== Cer 18:0;O2/24:2 ==

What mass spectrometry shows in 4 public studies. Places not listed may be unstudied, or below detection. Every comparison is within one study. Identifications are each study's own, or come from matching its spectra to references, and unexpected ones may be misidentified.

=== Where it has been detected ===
- esophagus (Homo sapiens)  1 study
- blood serum (Mus musculus)  1 study
- liver (Mus musculus)  1 study
- liver tumor (Mus musculus)  1 study
- bone marrow-derived macrophages (Mus musculus)  1 study

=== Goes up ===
- deoxycholic acid in drinking water vs plain water, both on chow diet — serum of adult male C57BL/6 mice — 1.6x (n=11)
- LPS plus IFNγ vs untreated — bone marrow-derived macrophages from mice — 2.3x (n=4)